CELE_T08G11.4, Trimethylguanosine synthase, Caenorhabditis elegans [Q94013]

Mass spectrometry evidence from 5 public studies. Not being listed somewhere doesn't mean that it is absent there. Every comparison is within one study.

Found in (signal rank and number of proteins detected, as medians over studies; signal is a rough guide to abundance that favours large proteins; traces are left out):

whole organism	no. 2400 of 4100 (2 studies)
young adult	no. 2800 of 5400 (1 study)
whole body	no. 3400 of 5100 (2 studies, 3300 to 3500)